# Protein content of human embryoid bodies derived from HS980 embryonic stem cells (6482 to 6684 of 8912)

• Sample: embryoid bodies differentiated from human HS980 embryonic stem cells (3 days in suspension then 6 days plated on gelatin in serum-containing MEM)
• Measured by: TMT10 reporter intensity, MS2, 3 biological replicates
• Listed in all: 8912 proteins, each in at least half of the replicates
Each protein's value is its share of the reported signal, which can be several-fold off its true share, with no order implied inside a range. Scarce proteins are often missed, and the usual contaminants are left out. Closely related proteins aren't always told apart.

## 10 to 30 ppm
Gene name	Description
ABAT	4-aminobutyrate aminotransferase, mitochondrial
ABHD17B	Alpha/beta hydrolase domain-containing protein 17B
ABL2	Tyrosine-protein kinase ABL2
ACTBL2	Beta-actin-like protein 2
ACVR1	Activin receptor type-1
ADAMTSL4	ADAMTS-like protein 4
AFAP1L1	Actin filament-associated protein 1-like 1
AFTPH	Aftiphilin
AKT1S1	Proline-rich AKT1 substrate 1
AKTIP	AKT-interacting protein
ALDH8A1	2-aminomuconic semialdehyde dehydrogenase
ALKBH7	Alpha-ketoglutarate-dependent dioxygenase alkB homolog 7, mitochondrial
AMZ2	Archaemetzincin-2
ANAPC10	Anaphase-promoting complex subunit 10
ANKRD10	Ankyrin repeat domain-containing protein 10
ARFRP1	ADP-ribosylation factor-related protein 1
ARHGAP42	Rho GTPase-activating protein 42
ASDURF	ASNSD1 upstream open reading frame protein
ASPM	Abnormal spindle-like microcephaly-associated protein
ATP1A3	Sodium/potassium-transporting ATPase subunit alpha-3
B4GALT1	Beta-1,4-galactosyltransferase 1
BAG4	BAG family molecular chaperone regulator 4
BOLA1	BolA-like protein 1
C2orf69	Mitochondrial protein C2orf69
CADM4	Cell adhesion molecule 4
CAMKV	CaM kinase-like vesicle-associated protein
CASP7	Caspase-7
CASTOR2	Cytosolic arginine sensor for mTORC1 subunit 2
CAVIN2	Caveolae-associated protein 2
CCDC97	Coiled-coil domain-containing protein 97
CDAN1	Codanin-1
CDC42SE2	CDC42 small effector protein 2
CDH13	Cadherin-13
CDKL5	Cyclin-dependent kinase-like 5
CDKN1A	Cyclin-dependent kinase inhibitor 1
CHFR	E3 ubiquitin-protein ligase CHFR
CHPF	Chondroitin sulfate synthase 2
CLN5	Bis(monoacylglycero)phosphate synthase CLN5
CNKSR2	Connector enhancer of kinase suppressor of ras 2
CNNM3	Metal transporter CNNM3
CNTN1	Contactin-1
COPZ2	Coatomer subunit zeta-2
CRPPA	D-ribitol-5-phosphate cytidylyltransferase
CTSH	Pro-cathepsin H
CTTNBP2	Cortactin-binding protein 2
CYBA	Cytochrome b-245 light chain
DBNDD1	Dysbindin domain-containing protein 1
DDX60	Probable ATP-dependent RNA helicase DDX60
DEGS1	Sphingolipid delta(4)-desaturase DES1
DENND11	DENN domain-containing protein 11
DENND6A	Protein DENND6A
DOCK9	Dedicator of cytokinesis 9
DPH7	Diphthine methyltransferase
ELN	Elastin
ENO3	Beta-enolase
EPHB6	Ephrin type-B receptor 6
ERBB3	Receptor tyrosine-protein kinase erbB-3
ERCC1	DNA excision repair protein ERCC-1
ERVK3-1	Endogenous retrovirus group K3 member 1
FAAP100	Fanconi anemia core complex-associated protein 100
FAIM	Fas apoptotic inhibitory molecule 1
FAM20B	Glycosaminoglycan xylosylkinase
FANCB	Fanconi anemia group B protein
FAT4	Protocadherin Fat 4
FBN3	Fibrillin-3
FBXL18	F-box/LRR-repeat protein 18
FBXO11	F-box only protein 11
FGD1	FYVE, RhoGEF and PH domain-containing protein 1
FMN2	Formin-2
FMNL3	Formin-like protein 3
FOXO3	Forkhead box protein O3
FPGS	Folylpolyglutamate synthase, mitochondrial
FSAF1	40S small subunit processome assembly factor 1
G2E3	G2/M phase-specific E3 ubiquitin-protein ligase
GEN1	Flap endonuclease GEN homolog 1
GTF2A2	Transcription initiation factor IIA subunit 2
HDAC10	Polyamine deacetylase HDAC10
HINT3	Adenosine 5'-monophosphoramidase HINT3
HSPB7	Heat shock protein beta-7
ICE2	Little elongation complex subunit 2
IFI30	Gamma-interferon-inducible lysosomal thiol reductase
IFI35	Interferon-induced 35 kDa protein
IFT57	Intraflagellar transport protein 57 homolog
INAVA	Innate immunity activator protein
IPMK	Inositol polyphosphate multikinase
ITGA7	Integrin alpha-7
KBTBD7	Kelch repeat and BTB domain-containing protein 7
KCTD5	BTB/POZ domain-containing protein KCTD5
LAGE3	EKC/KEOPS complex subunit LAGE3
LMO4	LIM domain transcription factor LMO4
LPIN1	Phosphatidate phosphatase LPIN1
LRG1	Leucine-rich alpha-2-glycoprotein
LRP8	Low-density lipoprotein receptor-related protein 8
LTBP2	Latent-transforming growth factor beta-binding protein 2
LZTS1	Leucine zipper putative tumor suppressor 1
MAML2	Mastermind-like protein 2
MAP2	Microtubule-associated protein 2
MAP4K2	Mitogen-activated protein kinase kinase kinase kinase 2
MED10	Mediator of RNA polymerase II transcription subunit 10
MIEF1	Mitochondrial dynamics protein MIEF1
MOCS2	Molybdopterin synthase catalytic subunit
MTO1	5-taurinomethyluridine-[tRNA] synthase subunit MTO1, mitochondrial
MTUS2	Microtubule-associated tumor suppressor candidate 2
MUL1	Mitochondrial ubiquitin ligase activator of NFKB 1
MUTYH	Adenine DNA glycosylase
NDUFB8	NADH dehydrogenase [ubiquinone] 1 beta subcomplex subunit 8, mitochondrial
NEK1	Serine/threonine-protein kinase Nek1
NEMP1	Nuclear envelope integral membrane protein 1
NET1	Neuroepithelial cell-transforming gene 1 protein
NLRX1	NLR family member X1
NOL12	Nucleolar protein 12
NPM3	Nucleoplasmin-3
NRM	Nurim
NTHL1	Endonuclease III-like protein 1
OPHN1	Oligophrenin-1
ORMDL2	ORM1-like protein 2
P4HTM	Transmembrane prolyl 4-hydroxylase
PANK2	Pantothenate kinase 2, mitochondrial
PARP2	Poly [ADP-ribose] polymerase 2
PARPBP	PCNA-interacting partner
PCTP	Phosphatidylcholine transfer protein
PDF	Peptide deformylase, mitochondrial
PDXP	Chronophin
PET100	Protein PET100 homolog, mitochondrial
PFKFB2	6-phosphofructo-2-kinase/fructose-2,6-bisphosphatase 2
PHF20	PHD finger protein 20
PI4K2B	Phosphatidylinositol 4-kinase type 2-beta
PLAUR	Urokinase plasminogen activator surface receptor
PLEKHA2	Pleckstrin homology domain-containing family A member 2
PLPP6	Polyisoprenoid diphosphate/phosphate phosphohydrolase PLPP6
PLXNA3	Plexin-A3
PNKD	Probable thioesterase PNKD
PNPLA8	Calcium-independent phospholipase A2-gamma
POLE4	DNA polymerase epsilon subunit 4
POLR3F	DNA-directed RNA polymerase III subunit RPC6
PPP1R9A	Neurabin-1
PRKAR1B	cAMP-dependent protein kinase type I-beta regulatory subunit
PRKCE	Protein kinase C epsilon type
PSMB8	Proteasome subunit beta type-8
RANGRF	Ran guanine nucleotide release factor
RAPGEF2	Rap guanine nucleotide exchange factor 2
RAVER2	Ribonucleoprotein PTB-binding 2
RIN3	Ras and Rab interactor 3
RNASEH2C	Ribonuclease H2 subunit C
RPGRIP1L	Protein fantom
RTKN2	Rhotekin-2
SAT2	Thialysine N-epsilon-acetyltransferase
SCARB1	Scavenger receptor class B member 1
SCYL3	Protein-associating with the carboxyl-terminal domain of ezrin
SFRP2	Secreted frizzled-related protein 2
SGK3	Serine/threonine-protein kinase Sgk3
SH3BP5L	SH3 domain-binding protein 5-like
SIAH1	E3 ubiquitin-protein ligase SIAH1
SIRPA	Tyrosine-protein phosphatase non-receptor type substrate 1
SIX4	Homeobox protein SIX4
SLC16A10	Monocarboxylate transporter 10
SMCR8	Guanine nucleotide exchange protein SMCR8
SNX14	Sorting nexin-14
SNX29	Sorting nexin-29
SPCS1	Signal peptidase complex subunit 1
SPINDOC	Spindlin interactor and repressor of chromatin-binding protein
ST7	Suppressor of tumorigenicity 7 protein
STARD3NL	STARD3 N-terminal-like protein
SUMF1	Formylglycine-generating enzyme
SUPT20H	Transcription factor SPT20 homolog
SYF2	Pre-mRNA-splicing factor SYF2
TAB3	TGF-beta-activated kinase 1 and MAP3K7-binding protein 3
TAP1	Antigen peptide transporter 1
TBX2	T-box transcription factor TBX2
TCF4	Transcription factor 4
TFDP1	Transcription factor Dp-1
THTPA	Thiamine-triphosphatase
TMEM102	Transmembrane protein 102
TMEM132A	Transmembrane protein 132A
TMEM161B	Transmembrane protein 161B
TMEM223	Transmembrane protein 223
TMEM230	Transmembrane protein 230
TMEM259	Membralin
TMEM97	Sigma intracellular receptor 2
TNFRSF1B	Tumor necrosis factor receptor superfamily member 1B
TNKS	Poly [ADP-ribose] polymerase tankyrase-1
TRAPPC14	Trafficking protein particle complex subunit 14
TRPC4	Short transient receptor potential channel 4
TTC31	Tetratricopeptide repeat protein 31
TUBGCP5	Gamma-tubulin complex component 5
TUBGCP6	Gamma-tubulin complex component 6
TWSG1	Twisted gastrulation protein homolog 1
TYRO3	Tyrosine-protein kinase receptor TYRO3
ULK1	Serine/threonine-protein kinase ULK1
UQCC2	Ubiquinol-cytochrome c reductase complex assembly factor 2
UQCR10	Cytochrome b-c1 complex subunit 9
VEPH1	Ventricular zone-expressed PH domain-containing protein homolog 1
VHL	von Hippel-Lindau disease tumor suppressor
WDTC1	WD and tetratricopeptide repeats protein 1
WWC1	Protein KIBRA
ZBTB2	Zinc finger and BTB domain-containing protein 2
ZCCHC9	Zinc finger CCHC domain-containing protein 9
ZFYVE19	Abscission/NoCut checkpoint regulator
ZNF114	Zinc finger protein 114
ZNF280D	Zinc finger protein 280D
ZNF552	Zinc finger protein 552
ZNF574	Zinc finger protein 574
ZNF768	Zinc finger protein 768